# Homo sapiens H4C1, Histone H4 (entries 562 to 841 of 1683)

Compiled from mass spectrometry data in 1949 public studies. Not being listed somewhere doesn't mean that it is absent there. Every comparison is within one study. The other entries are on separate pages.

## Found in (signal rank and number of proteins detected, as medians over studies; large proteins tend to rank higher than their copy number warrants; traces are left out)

• RD cells (Homo sapiens with Enterovirus A71) — #27 of 2600 (1 study)
• Expi293F cells — #31 of 3400 (1 study)
• head and neck squamous cell carcinoma tumor — #51 of 9200 (1 study)
• OECM-1 cells — #44 of 6700 (1 study)
• dental pulp — #16 of 870 (1 study)
• LNCaP-abl cells — #24 of 1900 (1 study)
• PC-3 cells — #40 of 5200 (11 studies, middle half 16 to 57)
• HUVEC-CS cells — #43 of 5900 (1 study)
• SNU-C5 cells — #50 of 8000 (1 study)
• stem cell-derived cerebral organoids — #42 of 5600 (1 study)
• NCI-H929 cells — #52 of 8500 (1 study)
• ECRF24 cells — #33 of 3300 (1 study)
• SW1990 cells — #48 of 7000 (1 study)
• Caki-1 cells — #27 of 2200 (3 studies, 23 to 40)
• BT12 cells — #28 of 2400 (1 study)
• occipital artery — #38 of 4200 (1 study)
• keratinocytes — #38 of 4100 (6 studies, 14 to 650)
• cholangiocytes — #51 of 7500 (1 study)
• fibroblasts (Homo sapiens with Human betaherpesvirus 5) — #49 of 6900 (1 study)
• HPNE cells — #30 of 2600 (2 studies, 15 to 46)
• kidney stone — #12 of 400 (1 study)
• MM.1S cells — #45 of 5600 (8 studies, middle half 19 to 230)
• glomeruli — #17 of 790 (5 studies, 4 to 49)
• dental pulp stem cells — #40 of 4400 (1 study)
• breast — #29 of 2300 (6 studies, 8 to 72)
• Capan-2 cells — #30 of 2400 (3 studies, 5 to 80)
• SIG-M5 cells — #47 of 5800 (1 study)
• placental villi (Homo sapiens with Zika virus) — #35 of 3200 (1 study)
• prostate tumor xenograft — #24 of 1500 (1 study)
• cerebral arteries — #13 of 430 (1 study)
• SiHa cells (Homo sapiens with Human papillomavirus type 16) — #40 of 3900 (1 study)
• PL45 cells — #32 of 2500 (1 study)
• RERF-LC-KJ cells — #37 of 3300 (1 study)
• IMR-32 cells — #37 of 3200 (1 study)
• HGEK-16 gingival keratinocytes (Homo sapiens with Aggregatibacter actinomycetemcomitans) — #38 of 3300 (1 study)
• jaw bone — #9 of 190 (1 study)
• bone marrow — #41 of 3800 (2 studies, 4 to 78)
• testis — #42 of 3900 (2 studies, 3 to 80)
• peritoneum — #12 of 320 (1 study)
• MKN45 cells — #33 of 2400 (1 study)
• tumor — #53 of 6200 (1 study)
• bone marrow mesenchymal stromal cells — #47 of 4800 (2 studies, 6 to 88)
• H4 neuroglioma cells — #40 of 3500 (1 study)
• astrocytes (Homo sapiens with Severe acute respiratory syndrome coronavirus 2) — #51 of 5600 (1 study)
• gingiva — #26 of 1400 (1 study)
• SNU-423 cells — #56 of 6600 (1 study)
• Hep3B2.1-7 cells — #56 of 6600 (1 study)
• UPMD2 cells — #39 of 3200 (1 study)
• LNCaP cells — #49 of 5000 (8 studies, middle half 25 to 110)
• HPAF-II cells — #43 of 3800 (2 studies, 7 to 79)
• 451Lu cells — #44 of 4000 (1 study)
• RPMI-8226 cells — #50 of 4900 (3 studies, 2 to 57)
• ACHN cells — #42 of 3400 (1 study)
• temporal cortex — #50 of 4800 (2 studies, 20 to 81)
• colorectal cancer organoids — #50 of 4600 (4 studies, 9 to 170)
• peripheral nerve — #16 of 450 (1 study)
• HCCLM3 cells — #58 of 5800 (1 study)
• WM-266-4 cells — #38 of 2500 (1 study)
• AsPC-1 cells — #49 of 4000 (3 studies, 47 to 64)
• upper respiratory tract swabs (Homo sapiens with Severe acute respiratory syndrome coronavirus 2) — #27 of 1200 (1 study)
• GAMG cells — #66 of 7000 (2 studies, 28 to 100)
• neural stem cells — #72 of 8400 (2 studies, 3 to 140)
• dermal fibroblasts — #58 of 5300 (10 studies, middle half 21 to 400)
• pancreatic tumor — #40 of 2600 (3 studies, 13 to 100)
• 92-1 cells — #43 of 2900 (1 study)
• 786-O cells — #32 of 1600 (3 studies, 1 to 120)
• CHME3 cells — #49 of 3800 (1 study)
• BT-549 cells — #62 of 5900 (4 studies, 3 to 170)
• metastatic pancreatic ductal adenocarcinoma tumor — #67 of 7000 (1 study)
• hepatocytes — #48 of 3500 (7 studies, 3 to 94)
• SW48 cells — #47 of 3400 (1 study)
• placental villi — #46 of 3200 (1 study)
• hTERT RPE-1 cells — #69 of 7100 (3 studies, 13 to 130)
• UPMM3 cells — #47 of 3200 (1 study)
• cartilage chondrocytes — #47 of 3100 (1 study)
• RC-K8 cells — #75 of 7800 (1 study)
• iPSC-derived retinal pigment epithelium — #74 of 7600 (1 study)
• 3D intestinal model (Homo sapiens with Entamoeba histolytica) — #30 of 1200 (1 study)
• HFFF-TERT fibroblasts (Homo sapiens with Vaccinia virus) — #72 of 6900 (2 studies, 40 to 100)
• aortic endothelial cells — #68 of 6100 (2 studies, 9 to 130)
• iPS cells — #50 of 3400 (5 studies, 1 to 60)
• seminal vesicle — #37 of 1800 (1 study)
• HGEK-16 gingival keratinocytes (Homo sapiens with Aggregatibacter aphrophilus with Aggregatibacter actinomycetemcomitans) — #50 of 3300 (1 study)
• Flp-In 293 cells — #77 of 7700 (1 study)
• NCH82 cells — #45 of 2600 (1 study)
• white matter — #40 of 2000 (6 studies, 20 to 240)
• EBC-1 cells — #62 of 5000 (2 studies, 4 to 120)
• myoblasts (Homo sapiens with Zika virus) — #51 of 3300 (1 study)
• NLF cells — #55 of 3600 (1 study)
• interventricular septum — #68 of 5400 (1 study)
• stem cell-derived cardiomyocyte aggregates — #59 of 4000 (1 study)
• bile — #42 of 2000 (2 studies, 28 to 57)
• testicular peritubular cells — #48 of 2600 (2 studies, 14 to 82)
• A549 cells (Homo sapiens with Severe acute respiratory syndrome coronavirus 2) — #60 of 4100 (4 studies, 7 to 140)
• luminal progenitor cells — #73 of 5800 (1 study)
• BPH1 cells — #38 of 1600 (1 study)
• Huh7 cells (Homo sapiens with Severe acute respiratory syndrome coronavirus 2) — #74 of 5900 (2 studies, 2 to 150)
• cancer cell lines — #80 of 6900 (2 studies, 2 to 160)
• arterial media — #25 of 670 (1 study)
• KMS-34 cells — #66 of 4700 (1 study)
• Hs 578T cells — #73 of 5600 (2 studies, 39 to 110)
• Caki-2 cells — #44 of 2100 (2 studies, 31 to 58)
• HFFF-TERT fibroblasts — #81 of 6900 (2 studies, 47 to 120)
• GP2d cells — #77 of 6200 (1 study)
• vertebral bone — #19 of 360 (1 study)
• brain capillary — #20 of 390 (1 study)
• AC16 cells (Homo sapiens with Severe acute respiratory syndrome coronavirus 2) — #67 of 4400 (1 study)
• heart — #50 of 2400 (6 studies, 10 to 110)
• KM12 cells — #76 of 5500 (2 studies, 2 to 150)
• meningioma — #34 of 1100 (3 studies, 8 to 90)
• sural nerve — #32 of 920 (1 study)
• VM-Cub-1 cells — #53 of 2400 (1 study)
• renal proximal tubular epithelial cells (Homo sapiens with BK polyomavirus) — #94 of 7500 (1 study)
• myoblasts — #56 of 2700 (2 studies, 51 to 62)
• K029A cells — #89 of 6600 (1 study)
• A-498 cells — #80 of 5300 (2 studies, 43 to 120)
• renal proximal tubular epithelial cells — #96 of 7500 (1 study)
• MDA-MB-436 cells — #45 of 1600 (1 study)
• cerebral cortex — #76 of 4600 (6 studies, 1 to 280)
• SW1710 cells — #56 of 2500 (1 study)
• hepatocyte spheroids — #63 of 3200 (3 studies, 15 to 200)
• HK-2 cells — #76 of 4600 (2 studies, 6 to 150)
• Hs 766T cells — #56 of 2400 (2 studies, 33 to 78)
• ovarian clear cell carcinoma cells — #89 of 6100 (1 study)
• NCI-H838 cells — #64 of 3100 (1 study)
• HPAC cells — #56 of 2400 (3 studies, 45 to 100)
• uterosacral ligament — #34 of 870 (1 study)
• tubulointerstitium — #42 of 1300 (1 study)
• synovial fibroblasts — #75 of 4100 (2 studies, 54 to 96)
• BeWo b30 cells — #75 of 4000 (1 study)
• parietal cortex — #72 of 3700 (1 study)
• HFFF-TERT fibroblasts (Homo sapiens with Human betaherpesvirus 5) — #100 of 7000 (2 studies, 66 to 140)
• midbrain organoids — #80 of 4400 (2 studies, 24 to 140)
• muscle-tendon tissue — #66 of 3000 (1 study)
• JSQ-3 cells — #69 of 3300 (1 study)
• neuroepithelial stem cells — #69 of 3200 (1 study)
• chorionic villi — #41 of 1100 (2 studies, 23 to 59)
• urothelial cells (Homo sapiens with BK polyomavirus) — #110 of 7500 (1 study)
• urothelial cells — #110 of 7500 (1 study)
• kidney tubulointerstitium — #100 of 6800 (1 study)
• HK-2 cells (Homo sapiens with Severe acute respiratory syndrome coronavirus 2) — #82 of 4300 (1 study)
• sonicate fluid — #54 of 1900 (2 studies, 16 to 92)
• bronchial epithelial cells — #76 of 3700 (3 studies, 30 to 97)
• bone marrow mesenchymal stem cells — #79 of 4000 (3 studies, 13 to 1200)
• brown adipocytes — #70 of 3100 (1 study)
• HPDE cells — #64 of 2500 (1 study)
• OKF6/TERT1 cells — #82 of 4100 (1 study)
• dermal microvascular endothelial cells — #110 of 6700 (2 studies, 14 to 200)
• adrenal medulla — #65 of 2400 (1 study)
• colon mucosa — #81 of 3700 (4 studies, 9 to 220)
• bronchial epithelial cells (Homo sapiens with Severe acute respiratory syndrome coronavirus 2) — #97 of 5400 (1 study)
• RMG-1 cells — #67 of 2500 (1 study)
• synovial membrane — #110 of 7000 (1 study)
• bronchial epithelial cells (Homo sapiens with Severe acute respiratory syndrome-related coronavirus) — #99 of 5400 (1 study)
• cerebellar cortex — #46 of 1100 (2 studies, 1 to 90)
• MRC-5 cells — #80 of 3500 (3 studies, 10 to 370)
• DAOY cells — #110 of 5900 (2 studies, 3 to 210)
• ocular surface — #55 of 1600 (1 study)
• 1411H cells — #63 of 2100 (1 study)
• glomerulus — #56 of 1600 (6 studies, 2 to 77)
• 1BR3-hTERT cells — #120 of 7400 (1 study)
• temporal lobe — #85 of 3800 (1 study)
• hair shaft — #29 of 440 (3 studies, 17 to 31)
• CFPAC-1 cells — #66 of 2200 (2 studies, 53 to 78)
• mesangial cells — #120 of 6800 (1 study)
• epidermis — #61 of 1900 (5 studies, 4 to 88)
• coronary artery endothelial cells — #88 of 3900 (4 studies, 7 to 430)
• HFFF2 cells — #120 of 6700 (1 study)
• substantia nigra — #82 of 3200 (4 studies, 6 to 290)
• BT-20 cells — #110 of 6000 (2 studies, 37 to 190)
• Huh-7 Lunet cells — #75 of 2700 (1 study)
• HEK293A cells — #98 of 4400 (1 study)
• iPSC-derived cortical neurons — #110 of 5500 (2 studies, 1 to 220)
• alveolar type 2 epithelial cells — #76 of 2600 (1 study)
• OCI-Ly1 cells — #130 of 7900 (1 study)
• LUHMES cells — #100 of 4700 (2 studies, 6 to 200)
• Ishikawa cells — #110 of 5400 (2 studies, 81 to 140)
• heart left ventricle — #85 of 3100 (5 studies, 52 to 560)
• retinal pigment epithelium — #130 of 7100 (1 study)
• occipital cortex — #96 of 3800 (1 study)
• circulating osteoprogenitor cells — #84 of 2900 (1 study)
• acute myeloid leukemia cells — #100 of 4300 (1 study)
• lens capsule — #41 of 680 (2 studies, 31 to 51)
• seminal plasma — #44 of 780 (1 study)
• LP-1 cells — #140 of 8100 (1 study)
• A549 cells (Homo sapiens with Simian adenovirus Y25 with Severe acute respiratory syndrome coronavirus 2) — #130 of 6400 (1 study)
• medulla oblongata — #86 of 2900 (1 study)
• SGBS preadipocytes — #82 of 2600 (1 study)
• meibomian gland carcinoma cells — #99 of 3800 (1 study)
• left ventricle myocardium — #70 of 1800 (2 studies, 47 to 93)
• HaCaT cells (Homo sapiens with Human alphaherpesvirus 1) — #120 of 5800 (1 study)
• soleus muscle — #110 of 4700 (2 studies, 34 to 190)
• left ventricle — #120 of 5000 (5 studies, 18 to 410)
• aortic valve — #100 of 3800 (1 study)
• saliva (microbial community with Homo sapiens) — #59 of 1200 (2 studies, 17 to 100)
• bronchoalveolar lavage fluid (Homo sapiens with Severe acute respiratory syndrome coronavirus 2) — #45 of 720 (1 study)
• MCF7-TR cells — #60 of 1300 (1 study)
• outer annulus fibrosus — #66 of 1500 (1 study)
• visceral adipose tissue — #81 of 2300 (3 studies, 19 to 200)
• Caco-2 cells — #120 of 4500 (7 studies, 4 to 680)
• brain parenchyma — #41 of 570 (1 study)
• A549-hACE2 cells — #140 of 6700 (1 study)
• SUIT-2 cells — #82 of 2300 (2 studies, 41 to 120)
• iris — #91 of 2800 (1 study)
• pancreatic stellate cells — #89 of 2600 (2 studies, 24 to 150)
• kidney tubular epithelial cells — #170 of 9200 (1 study)
• low-grade serous ovarian cancer cells — #100 of 3400 (1 study)
• colon submucosa/wall — #98 of 3000 (1 study)
• A549-hACE2 cells (Homo sapiens with Severe acute respiratory syndrome coronavirus 2) — #150 of 6700 (1 study)
• endometrial stromal cells — #64 of 1300 (1 study)
• HCT-15 cells — #140 of 5900 (2 studies, 6 to 270)
• amygdala — #75 of 1700 (1 study)
• wound fluid — #50 of 750 (1 study)
• meninges — #98 of 2800 (2 studies, 10 to 180)
• bile duct — #98 of 2800 (2 studies, 8 to 190)
• intervertebral disc — #52 of 750 (2 studies, 37 to 66)
• buccal epithelial cells — #40 of 440 (1 study)
• SQ20B cells — #110 of 3200 (1 study)
• abdominal aorta — #47 of 600 (1 study)
• fibroblasts (Homo sapiens with human cytomegalovirus) — #160 of 6600 (1 study)
• Patu-T cells — #100 of 2800 (1 study)
• MSTO-211H spheroids — #37 of 360 (1 study)
• follicular fluid — #61 of 980 (1 study)
• LX-2 cells — #170 of 7300 (2 studies, 140 to 200)
• metastatic tumor — #90 of 2100 (1 study)
• chorionic villus — #53 of 680 (1 study)
• pleura — #150 of 5500 (1 study)
• SK-N-SH cells (Homo sapiens with Severe acute respiratory syndrome coronavirus 2) — #140 of 4600 (1 study)
• UPMM2 cells — #110 of 3000 (1 study)
• ventricular zone — #110 of 2600 (1 study)
• palmar fascia — #27 of 160 (1 study)
• OPM-2 cells — #190 of 8100 (1 study)
• monocyte-derived mature dendritic cells — #130 of 3900 (1 study)
• embryoid bodies — #180 of 7200 (1 study)
• mature monocyte-derived dendritic cells — #140 of 3800 (1 study)
• cultured breast cell line — #180 of 6900 (1 study)
• lymph node perfusate — #91 of 1500 (1 study)
• HFFF2 cells (Homo sapiens with Human betaherpesvirus 5) — #200 of 6800 (1 study)
• hippocampus — #150 of 4100 (4 studies, 13 to 560)
• coronary artery — #71 of 880 (1 study)
• cartilage — #60 of 620 (1 study)
• skeletal muscle — #110 of 2100 (17 studies, middle half 60 to 140)
• cancer-associated fibroblasts — #200 of 6700 (2 studies, 2 to 400)
• liver spheroids — #150 of 3700 (2 studies, 85 to 220)
• left atrium — #190 of 5300 (1 study)
• sputum — #81 of 960 (5 studies, 7 to 130)
• THP-1 cells (Homo sapiens with Mycobacterium marinum) — #140 of 3100 (1 study)
• osteoblasts — #220 of 7100 (1 study)
• bone marrow mesenchymal progenitor cells — #160 of 3500 (1 study)
• mammary gland — #82 of 950 (1 study)
• semen — #96 of 1300 (2 studies, 14 to 180)
• prefrontal cortex — #190 of 5000 (2 studies, 94 to 290)
• nasal secretions — #100 of 1400 (1 study)
• skeletal muscle fibers — #120 of 2000 (6 studies, 16 to 220)
• epiretinal membrane — #93 of 1200 (1 study)
• lung fibroblasts on scaffold — #55 of 390 (1 study)
• gingival crevicular fluid — #83 of 880 (1 study)
• cervix — #60 of 460 (1 study)
• mature monocyte-derived dendritic cells (Homo sapiens with human herpesvirus 1) — #170 of 3800 (1 study)
• 2-cell embryo — #220 of 6100 (1 study)
• HEK293T cells (Homo sapiens with Human immunodeficiency virus 2) — #82 of 820 (1 study)
• MCF7 and T47D cells — #250 of 7400 (1 study)
• HCC827 cells — #190 of 4500 (2 studies, 4 to 380)
• SaOS-2 cells — #210 of 5400 (2 studies, 3 to 420)
• dorsolateral prefrontal cortex — #160 of 2800 (1 study)
• trophoblast stem cells — #220 of 5200 (2 studies, 2 to 430)
• cortical plate — #160 of 2600 (1 study)
• mesenchymal stem cells — #210 of 4800 (4 studies, 3 to 450)
• SCaBER cells — #230 of 5400 (1 study)
• mitral valve — #170 of 3000 (1 study)
• WI-38 cells — #160 of 2500 (1 study)
• B-ALL cells — #130 of 1800 (1 study)
• monocyte-derived mature dendritic cells (Homo sapiens with Human alphaherpesvirus 2) — #200 of 3900 (1 study)
• adipocytes — #190 of 3700 (2 studies, 17 to 370)
• monocyte-derived mature dendritic cells (Homo sapiens with Human alphaherpesvirus 1) — #200 of 3900 (1 study)
• inner annulus fibrosus — #100 of 970 (1 study)
• type 1 skeletal muscle fibers — #150 of 1900 (1 study)
• H9 embryonic stem cells — #230 of 4600 (1 study)
• articular cartilage — #85 of 630 (3 studies, 69 to 87)
• hepatic progenitor cells — #200 of 3400 (1 study)